CELE_R12C12.9, Lysosomal cobalamin transporter in Caenorhabditis elegans

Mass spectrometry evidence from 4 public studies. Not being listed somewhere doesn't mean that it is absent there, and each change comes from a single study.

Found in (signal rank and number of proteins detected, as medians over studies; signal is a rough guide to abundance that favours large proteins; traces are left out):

intestine  rank 1500 of 2200 (1 study)
whole organism  rank 2700 of 5300 (1 study)
whole animal  rank 3300 of 5500 (2 studies)

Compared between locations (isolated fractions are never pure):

Caenorhabditis elegans | gonad vs intestine, single-worm tissue | 33-fold lower (n=6)
Caenorhabditis elegans | gonad vs intestine, tissue pooled from five worms | quantified only in intestine, 5 worms (n=4)
Caenorhabditis elegans | gonad vs intestine | quantified only in intestine (n=3)